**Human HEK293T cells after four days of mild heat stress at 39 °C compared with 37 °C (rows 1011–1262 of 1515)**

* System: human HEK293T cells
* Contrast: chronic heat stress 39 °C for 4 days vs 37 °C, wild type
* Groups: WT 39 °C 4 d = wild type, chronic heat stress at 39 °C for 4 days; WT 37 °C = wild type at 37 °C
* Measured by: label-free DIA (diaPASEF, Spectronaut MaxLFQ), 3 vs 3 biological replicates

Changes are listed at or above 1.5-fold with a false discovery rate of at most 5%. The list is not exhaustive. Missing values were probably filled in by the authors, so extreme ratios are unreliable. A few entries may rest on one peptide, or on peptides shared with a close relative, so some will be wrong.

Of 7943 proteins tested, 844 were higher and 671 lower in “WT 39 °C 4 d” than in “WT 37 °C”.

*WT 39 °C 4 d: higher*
* MYORG – Myogenesis-regulating glycosidase [1.7-fold, 3/3 agree]
* MICU2 – Calcium uptake protein 2, mitochondrial [1.7-fold, 3/3 agree]
* CTBS – Di-N-acetylchitobiase [1.7-fold, 3/3 agree]
* SLC25A24 – Mitochondrial adenyl nucleotide antiporter SLC25A24 [1.7-fold, 3/3 agree]
* SALL1 – Sal-like protein 1 [1.7-fold, 3/3 agree]
* LIMCH1 – LIM and calponin homology domains-containing protein 1 [1.7-fold, 3/3 agree]
* MGAT5 – Alpha-1,6-mannosylglycoprotein 6-beta-N-acetylglucosaminyltransferase A [1.7-fold, 3/3 agree]
* FBN2 – Fibrillin-2 [1.7-fold, 3/3 agree]
* SLC5A3 – Sodium/myo-inositol cotransporter [1.7-fold, 3/3 agree]
* CISD1 – CDGSH iron-sulfur domain-containing protein 1 [1.7-fold, 3/3 agree]
* ARMC9 – LisH domain-containing protein ARMC9 [1.7-fold, 3/3 agree]
* LMAN2L – VIP36-like protein [1.7-fold, 3/3 agree]
* PIMREG – Protein PIMREG [1.7-fold, 3/3 agree]
* LRPAP1 – Alpha-2-macroglobulin receptor-associated protein [1.7-fold, 3/3 agree]
* PLEKHA7 – Pleckstrin homology domain-containing family A member 7 [1.7-fold, 3/3 agree]
* TRPS1 – Zinc finger transcription factor Trps1 [1.7-fold, 3/3 agree]
* MLYCD – Malonyl-CoA decarboxylase, mitochondrial [1.7-fold, 3/3 agree]
* DRAM2 – DNA damage-regulated autophagy modulator protein 2 [1.7-fold, 3/3 agree]
* MAP7D1 – MAP7 domain-containing protein 1 [1.7-fold, 3/3 agree]
* USP19 – Ubiquitin carboxyl-terminal hydrolase 19 [1.7-fold, 3/3 agree]
* MTARC2 – Mitochondrial amidoxime reducing component 2 [1.7-fold, 3/3 agree]
* STARD3 – StAR-related lipid transfer protein 3 [1.7-fold, 3/3 agree]
* ZNF706 – Zinc finger protein 706 [1.7-fold, 3/3 agree]
* FREM2 – FRAS1-related extracellular matrix protein 2 [1.7-fold, 3/3 agree]
* MAN2A2 – Alpha-mannosidase 2x [1.7-fold, 3/3 agree]
* YME1L1 – ATP-dependent zinc metalloprotease YME1L1 [1.7-fold, 3/3 agree]
* SDF2 – Stromal cell-derived factor 2 [1.7-fold, 3/3 agree]
* GNG12 – Guanine nucleotide-binding protein G(I)/G(S)/G(O) subunit gamma-12 [1.7-fold, 3/3 agree]
* RHOBTB3 – Rho-related BTB domain-containing protein 3 [1.7-fold, 3/3 agree]
* DIPK1B – Divergent protein kinase domain 1B [1.7-fold, 3/3 agree]
* POMGNT2 – Protein O-linked-mannose beta-1,4-N-acetylglucosaminyltransferase 2 [1.7-fold, 3/3 agree]
* MSL3 – MSL complex subunit 3 [1.7-fold, 3/3 agree]
* OBSL1 – Obscurin-like protein 1 [1.7-fold, 3/3 agree]
* FAM171A2 – Protein FAM171A2 [1.7-fold, 3/3 agree]
* ATN1 – Atrophin-1 [1.7-fold, 3/3 agree]
* APOBEC3F – DNA dC->dU-editing enzyme APOBEC-3F [1.7-fold, 3/3 agree]
* SYNE2 – Nesprin-2 [1.7-fold, 3/3 agree]
* GGT7 – Glutathione hydrolase 7 [1.7-fold, 3/3 agree]
* ALG9 – Alpha-1,2-mannosyltransferase ALG9 [1.7-fold, 3/3 agree]
* ZFYVE1 – Zinc finger FYVE domain-containing protein 1 [1.7-fold, 3/3 agree]
* CCDC92 – Coiled-coil domain-containing protein 92 [1.7-fold, 3/3 agree]
* MTRF1 – Peptide chain release factor 1, mitochondrial [1.7-fold, 3/3 agree]
* IGSF3 – Immunoglobulin superfamily member 3 [1.7-fold, 3/3 agree]
* SULT1A1 – Sulfotransferase 1A1 [1.7-fold, 3/3 agree]
* WFS1 – Wolframin [1.7-fold, 3/3 agree]
* ZNF217 – Zinc finger protein 217 [1.7-fold, 3/3 agree]
* SREBF2 – Sterol regulatory element-binding protein 2 [1.7-fold, 3/3 agree]
* LAMA3 – Laminin subunit alpha-3 [1.7-fold, 3/3 agree]
* CHCHD2 – Coiled-coil-helix-coiled-coil-helix domain-containing protein 2 [1.7-fold, 3/3 agree]
* FDFT1 – Squalene synthase [1.7-fold, 3/3 agree]
* SC5D – Lathosterol oxidase [1.7-fold, 3/3 agree]
* ZFHX3 – Zinc finger homeobox protein 3 [1.7-fold, 3/3 agree]
* LRCH3 – DISP complex protein LRCH3 [1.7-fold, 3/3 agree]
* CPNE8 – Copine-8 [1.7-fold, 3/3 agree]
* TTC38 – Tetratricopeptide repeat protein 38 [1.7-fold, 3/3 agree]
* SNX17 – Sorting nexin-17 [1.7-fold, 3/3 agree]
* DST – Dystonin [1.7-fold, 3/3 agree]
* PLXNB2 – Plexin-B2 [1.7-fold, 3/3 agree]
* PPT1 – Palmitoyl-protein thioesterase 1 [1.7-fold, 3/3 agree]
* AMER1 – APC membrane recruitment protein 1 [1.7-fold, 3/3 agree]
* PTAR1 – Protein prenyltransferase alpha subunit repeat-containing protein 1 [1.7-fold, 3/3 agree]
* LZTS2 – Leucine zipper putative tumor suppressor 2 [1.7-fold, 3/3 agree]
* ERBIN – Erbin [1.7-fold, 3/3 agree]
* TAPBP – Tapasin [1.7-fold, 3/3 agree]
* RAI14 – Ankycorbin [1.6-fold, 3/3 agree]
* SH3BGRL3 – SH3 domain-binding glutamic acid-rich-like protein 3 [1.6-fold, 3/3 agree]
* SLC12A6 – Solute carrier family 12 member 6 [1.6-fold, 3/3 agree]
* CADM4 – Cell adhesion molecule 4 [1.6-fold, 3/3 agree]
* COL4A6 – Collagen alpha-6(IV) chain [1.6-fold, 3/3 agree]
* NT5DC2 – 5'-nucleotidase domain-containing protein 2 [1.6-fold, 3/3 agree]
* C6orf89 – Bombesin receptor-activated protein C6orf89 [1.6-fold, 3/3 agree]
* HOXA13 – Homeobox protein Hox-A13 [1.6-fold, 3/3 agree]
* ZNF385A – Zinc finger protein 385A [1.6-fold, 3/3 agree]
* PRXL2A – Peroxiredoxin-like 2A [1.6-fold, 3/3 agree]
* VANGL1 – Vang-like protein 1 [1.6-fold, 3/3 agree]
* DLGAP4 – Disks large-associated protein 4 [1.6-fold, 3/3 agree]
* MICU1 – Calcium uptake protein 1, mitochondrial [1.6-fold, 3/3 agree]
* SARAF – Store-operated calcium entry-associated regulatory factor [1.6-fold, 3/3 agree]
* TP53BP1 – TP53-binding protein 1 [1.6-fold, 3/3 agree]
* EEF1AKMT2 – EEF1A lysine methyltransferase 2 [1.6-fold, 3/3 agree]
* PIBF1 – Progesterone-induced-blocking factor 1 [1.6-fold, 3/3 agree]
* NNT – NAD(P) transhydrogenase, mitochondrial [1.6-fold, 3/3 agree]
* PPT2 – HCG1999928, isoform CRA_a [1.6-fold, 3/3 agree]
* ORC1 – Origin recognition complex subunit 1 [1.6-fold, 3/3 agree]
* ID3 – DNA-binding protein inhibitor ID-3 [1.6-fold, 3/3 agree]
* RALB – Ras-related protein Ral-B [1.6-fold, 3/3 agree]
* JUP – Junction plakoglobin [1.6-fold, 3/3 agree]
* ACBD7 – Acyl-CoA-binding domain-containing protein 7 [1.6-fold, 3/3 agree]
* TMUB2 – Transmembrane and ubiquitin-like domain-containing protein 2 [1.6-fold, 3/3 agree]
* ABCA3 – Phospholipid-transporting ATPase ABCA3 [1.6-fold, 3/3 agree]
* ETFDH – Electron transfer flavoprotein-ubiquinone oxidoreductase, mitochondrial [1.6-fold, 3/3 agree]
* C1orf43 – Protein C1orf43 [1.6-fold, 3/3 agree]
* CTDNEP1 – CTD nuclear envelope phosphatase 1 [1.6-fold, 3/3 agree]
* BCAM – Basal cell adhesion molecule [1.6-fold, 3/3 agree]
* HSP90B1 – Endoplasmin [1.6-fold, 3/3 agree]
* AKAP13 – A-kinase anchor protein 13 [1.6-fold, 3/3 agree]
* B3GLCT – Beta-1,3-glucosyltransferase [1.6-fold, 3/3 agree]
* PCYOX1 – Prenylcysteine oxidase 1 [1.6-fold, 3/3 agree]
* FOXP4 – Forkhead box protein P4 [1.6-fold, 3/3 agree]
* GPC1 – Glypican-1 [1.6-fold, 3/3 agree]
* HSPA1A/HSPA1B – Heat shock 70 kDa protein 1A [1.6-fold, 3/3 agree]
* QPRT – Nicotinate-nucleotide pyrophosphorylase [carboxylating] [1.6-fold, 3/3 agree]
* DERL1 – Derlin-1 [1.6-fold, 3/3 agree]
* NUDCD3 – NudC domain-containing protein 3 [1.6-fold, 3/3 agree]
* NSD1 – Histone-lysine N-methyltransferase, H3 lysine-36 specific [1.6-fold, 3/3 agree]
* SEPTIN5 – Septin-5 [1.6-fold, 3/3 agree]
* SLC39A11 – Zinc transporter ZIP11 [1.6-fold, 3/3 agree]
* SMARCC2 – SWI/SNF complex subunit SMARCC2 [1.6-fold, 3/3 agree]
* PHYH – Phytanoyl-CoA dioxygenase, peroxisomal [1.6-fold, 3/3 agree]
* LPP – Lipoma-preferred partner [1.6-fold, 3/3 agree]
* NYNRIN – Protein NYNRIN [1.6-fold, 3/3 agree]
* NRP1 – Neuropilin-1 [1.6-fold, 3/3 agree]
* HMGCL – Hydroxymethylglutaryl-CoA lyase, mitochondrial [1.6-fold, 3/3 agree]
* SFXN3 – Sideroflexin-3 [1.6-fold, 3/3 agree]
* GARRE1 – Granule associated Rac and RHOG effector protein 1 [1.6-fold, 3/3 agree]
* SEZ6L2 – Seizure 6-like protein 2 [1.6-fold, 3/3 agree]
* EPN2 – Epsin-2 [1.6-fold, 3/3 agree]
* FAM177A1 – Protein FAM177A1 [1.6-fold, 3/3 agree]
* TP53I11 – Tumor protein p53-inducible protein 11 [1.6-fold, 3/3 agree]
* CHSY1 – Chondroitin sulfate synthase 1 [1.6-fold, 3/3 agree]
* FBXO22 – F-box only protein 22 [1.6-fold, 3/3 agree]
* PJA1 – E3 ubiquitin-protein ligase Praja-1 [1.6-fold, 3/3 agree]
* RAB8B – Ras-related protein Rab-8B [1.6-fold, 3/3 agree]
* IVNS1ABP – Influenza virus NS1A-binding protein [1.6-fold, 3/3 agree]
* FAM210B – Protein FAM210B, mitochondrial [1.6-fold, 3/3 agree]
* PTPN14 – Tyrosine-protein phosphatase non-receptor type 14 [1.6-fold, 3/3 agree]

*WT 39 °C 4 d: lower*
* BDP1 – Transcription factor TFIIIB component B'' homolog [1.6-fold, 3/3 agree]
* RPL35 – Large ribosomal subunit protein uL29 [1.6-fold, 3/3 agree]
* PES1 – Pescadillo homolog [1.6-fold, 3/3 agree]
* PHGDH – D-3-phosphoglycerate dehydrogenase [1.6-fold, 3/3 agree]
* GALM – Galactose mutarotase [1.6-fold, 3/3 agree]
* RPL14 – Large ribosomal subunit protein eL14 [1.6-fold, 3/3 agree]
* RPL9 – Large ribosomal subunit protein uL6 [1.6-fold, 3/3 agree]
* MAF1 – Repressor of RNA polymerase III transcription MAF1 homolog [1.6-fold, 3/3 agree]
* SULT1A3/SULT1A4 – Sulfotransferase 1A3 [1.6-fold, 3/3 agree]
* LACTB – Serine beta-lactamase-like protein LACTB, mitochondrial [1.6-fold, 3/3 agree]
* ISL2 – Insulin gene enhancer protein ISL-2 [1.6-fold, 3/3 agree]
* TARS1 – Threonine--tRNA ligase 1, cytoplasmic [1.6-fold, 3/3 agree]
* THOP1 – Thimet oligopeptidase [1.6-fold, 3/3 agree]
* BYSL – Bystin [1.6-fold, 3/3 agree]
* PAXX – Protein PAXX [1.6-fold, 3/3 agree]
* POLR3B – DNA-directed RNA polymerase III subunit RPC2 [1.6-fold, 3/3 agree]
* GRWD1 – Glutamate-rich WD repeat-containing protein 1 [1.6-fold, 3/3 agree]
* PSMG1 – Proteasome assembly chaperone 1 [1.6-fold, 3/3 agree]
* ZNF121 – Zinc finger protein 121 [1.6-fold, 3/3 agree]
* COTL1 – Coactosin-like protein [1.6-fold, 3/3 agree]
* SREK1IP1 – Protein SREK1IP1 [1.6-fold, 3/3 agree]
* PSME4 – Proteasome activator complex subunit 4 [1.6-fold, 3/3 agree]
* RPL24 – Large ribosomal subunit protein eL24 [1.6-fold, 3/3 agree]
* TXNRD1 – Thioredoxin reductase 1, cytoplasmic [1.6-fold, 3/3 agree]
* C11orf98 – Uncharacterized protein C11orf98 [1.6-fold, 3/3 agree]
* MECR – Enoyl-[acyl-carrier-protein] reductase, mitochondrial [1.6-fold, 3/3 agree]
* IARS1 – Isoleucine--tRNA ligase, cytoplasmic [1.6-fold, 3/3 agree]
* NSMCE2 – E3 SUMO-protein ligase NSE2 [1.6-fold, 3/3 agree]
* TPT1 – Translationally-controlled tumor protein [1.6-fold, 3/3 agree]
* BOD1L1 – Biorientation of chromosomes in cell division protein 1-like 1 [1.6-fold, 3/3 agree]
* hCG_1984214 – HCG1984214, isoform CRA_a [1.6-fold, 3/3 agree]
* NT5C3A – Cytosolic 5'-nucleotidase 3A [1.6-fold, 3/3 agree]
* PLLP – Plasmolipin [1.6-fold, 3/3 agree]
* RPL36A/RPL36AL – Large ribosomal subunit protein eL42 [1.6-fold, 3/3 agree]
* GFPT1 – Glutamine--fructose-6-phosphate aminotransferase [isomerizing] 1 [1.6-fold, 3/3 agree]
* TDP1 – Tyrosyl-DNA phosphodiesterase 1 [1.6-fold, 3/3 agree]
* NAT10 – RNA cytidine acetyltransferase [1.6-fold, 3/3 agree]
* PUS1 – Pseudouridylate synthase 1 homolog [1.6-fold, 3/3 agree]
* CFAP36 – Cilia- and flagella-associated protein 36 [1.6-fold, 3/3 agree]
* ZNG1B – Zinc-regulated GTPase metalloprotein activator 1B [1.6-fold, 3/3 agree]
* CARM1 – Histone-arginine methyltransferase CARM1 [1.6-fold, 3/3 agree]
* NANP – N-acylneuraminate-9-phosphatase [1.6-fold, 3/3 agree]
* TIMELESS – Protein timeless homolog [1.6-fold, 3/3 agree]
* NOP16 – Nucleolar protein 16 [1.6-fold, 3/3 agree]
* MRPS18B – Small ribosomal subunit protein mS40 [1.6-fold, 3/3 agree]
* FHL2 – Four and a half LIM domains protein 2 [1.6-fold, 3/3 agree]
* MNX1 – Motor neuron and pancreas homeobox protein 1 [1.6-fold, 3/3 agree]
* MNT – Max-binding protein MNT [1.6-fold, 3/3 agree]
* FCHSD1 – F-BAR and double SH3 domains protein 1 [1.6-fold, 3/3 agree]
* RPP38 – Ribonuclease P protein subunit p38 [1.6-fold, 3/3 agree]
* OGFOD2 – 2-oxoglutarate and iron-dependent oxygenase domain-containing protein 2 [1.6-fold, 3/3 agree]
* TUBE1 – Tubulin epsilon chain [1.6-fold, 3/3 agree]
* FANCI – Fanconi anemia group I protein [1.6-fold, 3/3 agree]
* NAMPT – Nicotinamide phosphoribosyltransferase [1.6-fold, 3/3 agree]
* FABP5 – Fatty acid-binding protein 5 [1.6-fold, 3/3 agree]
* UCHL3 – Ubiquitin carboxyl-terminal hydrolase isozyme L3 [1.6-fold, 3/3 agree]
* SORD – Sorbitol dehydrogenase [1.6-fold, 3/3 agree]
* BCCIP – BRCA2 and CDKN1A-interacting protein [1.6-fold, 3/3 agree]
* AHCY – Adenosylhomocysteinase [1.6-fold, 3/3 agree]
* SENP8 – Sentrin-specific protease 8 [1.6-fold, 3/3 agree]
* HYI – Putative hydroxypyruvate isomerase [1.6-fold, 3/3 agree]
* CRADD – Death domain-containing protein CRADD [1.6-fold, 3/3 agree]
* FERMT2 – Fermitin family homolog 2 [1.6-fold, 3/3 agree]
* CHCHD5 – Coiled-coil-helix-coiled-coil-helix domain-containing protein 5 [1.6-fold, 3/3 agree]
* UAP1 – UDP-N-acetylhexosamine pyrophosphorylase [1.6-fold, 3/3 agree]
* DDX39A – ATP-dependent RNA helicase DDX39A [1.6-fold, 3/3 agree]
* CNBP – CCHC-type zinc finger nucleic acid binding protein [1.6-fold, 3/3 agree]
* DMXL2 – DmX-like protein 2 [1.6-fold, 3/3 agree]
* POLR3E – DNA-directed RNA polymerase III subunit RPC5 [1.6-fold, 3/3 agree]
* RPL17 – Large ribosomal subunit protein uL22 [1.6-fold, 3/3 agree]
* CHEK1 – Serine/threonine-protein kinase Chk1 [1.6-fold, 3/3 agree]
* TRIM65 – E3 ubiquitin-protein ligase TRIM65 [1.6-fold, 3/3 agree]
* CHKB – Choline/ethanolamine kinase [1.6-fold, 3/3 agree]
* KYAT3 – Kynurenine--oxoglutarate transaminase 3 [1.6-fold, 3/3 agree]
* H2BC20P/H2BC19P – Putative histone H2B type 2-C [1.6-fold, 3/3 agree]
* DESI1 – Desumoylating isopeptidase 1 [1.6-fold, 3/3 agree]
* NEDD8 – Ubiquitin-like protein NEDD8 [1.6-fold, 3/3 agree]
* ZBTB24 – Zinc finger and BTB domain-containing protein 24 [1.6-fold, 3/3 agree]
* XRCC3 – DNA repair protein XRCC3 [1.6-fold, 3/3 agree]
* POLR3D – DNA-directed RNA polymerase III subunit RPC4 [1.6-fold, 3/3 agree]
* NUDT12 – NAD-capped RNA hydrolase NUDT12 [1.6-fold, 3/3 agree]
* TOP3B – DNA topoisomerase 3-beta-1 [1.6-fold, 3/3 agree]
* POLR3H – DNA-directed RNA polymerase III subunit RPC8 [1.6-fold, 3/3 agree]
* NSMCE4A – Non-structural maintenance of chromosomes element 4 homolog A [1.6-fold, 3/3 agree]
* HMGB1 – High mobility group protein B1 [1.5-fold, 3/3 agree]
* MCTS1 – Malignant T-cell-amplified sequence 1 [1.5-fold, 3/3 agree]
* POLR3C – DNA-directed RNA polymerase III subunit RPC3 [1.5-fold, 3/3 agree]
* ASL – Argininosuccinate lyase [1.5-fold, 3/3 agree]
* CRBN – Protein cereblon [1.5-fold, 3/3 agree]
* FBXO30 – F-box only protein 30 [1.5-fold, 3/3 agree]
* MRPS31 – Small ribosomal subunit protein mS31 [1.5-fold, 3/3 agree]
* SFR1 – Swi5-dependent recombination DNA repair protein 1 homolog [1.5-fold, 3/3 agree]
* SLBP – Histone RNA hairpin-binding protein [1.5-fold, 3/3 agree]
* SMYD2 – N-lysine methyltransferase SMYD2 [1.5-fold, 3/3 agree]
* POLR3F – DNA-directed RNA polymerase III subunit RPC6 [1.5-fold, 3/3 agree]
* ELF1 – ETS-related transcription factor Elf-1 [1.5-fold, 3/3 agree]
* RNASEH2B – Ribonuclease H2 subunit B [1.5-fold, 3/3 agree]
* FARSB – Phenylalanine--tRNA ligase beta subunit [1.5-fold, 3/3 agree]
* DENR – Density-regulated protein [1.5-fold, 3/3 agree]
* BCAR1 – Breast cancer anti-estrogen resistance protein 1 [1.5-fold, 3/3 agree]
* HYPK – Huntingtin-interacting protein K [1.5-fold, 3/3 agree]
* CHD1L – Chromodomain-helicase-DNA-binding protein 1-like [1.5-fold, 3/3 agree]
* MAN2C1 – Alpha-mannosidase 2C1 [1.5-fold, 3/3 agree]
* CDK16 – Cyclin-dependent kinase 16 [1.5-fold, 3/3 agree]
* TRAF7 – E3 ubiquitin-protein ligase TRAF7 [1.5-fold, 3/3 agree]
* FAM133B/FAM133A – Protein FAM133B [1.5-fold, 3/3 agree]
* GTPBP2 – GTP-binding protein 2 [1.5-fold, 3/3 agree]
* COX19 – Cytochrome c oxidase assembly protein COX19 [1.5-fold, 3/3 agree]
* CYCS – Cytochrome c [1.5-fold, 3/3 agree]
* REL – Proto-oncogene c-Rel [1.5-fold, 3/3 agree]
* XPO4 – Exportin-4 [1.5-fold, 3/3 agree]
* RPS6KB1 – Ribosomal protein S6 kinase beta-1 [1.5-fold, 3/3 agree]
* MOCOS – Molybdenum cofactor sulfurase [1.5-fold, 3/3 agree]
* PCYT2 – Ethanolamine-phosphate cytidylyltransferase [1.5-fold, 3/3 agree]
* RPL38 – Large ribosomal subunit protein eL38 [1.5-fold, 3/3 agree]
* WDR74 – WD repeat-containing protein 74 [1.5-fold, 3/3 agree]
* FBXL19 – F-box/LRR-repeat protein 19 [1.5-fold, 3/3 agree]
* RPL34 – Large ribosomal subunit protein eL34 [1.5-fold, 3/3 agree]
* DDX55 – ATP-dependent RNA helicase DDX55 [1.5-fold, 3/3 agree]
* RPL18 – Large ribosomal subunit protein eL18 [1.5-fold, 3/3 agree]
* DIAPH3 – Protein diaphanous homolog 3 [1.5-fold, 3/3 agree]
* PPIL3 – Peptidyl-prolyl cis-trans isomerase-like 3 [1.5-fold, 3/3 agree]
* TAF1C – TATA box-binding protein-associated factor RNA polymerase I subunit C [1.5-fold, 3/3 agree]
* EIF2B1 – Translation initiation factor eIF2B subunit alpha [1.5-fold, 3/3 agree]
* NANS – N-acetylneuraminate-9-phosphate synthase [1.5-fold, 3/3 agree]
* EIF6 – Eukaryotic translation initiation factor 6 [1.5-fold, 3/3 agree]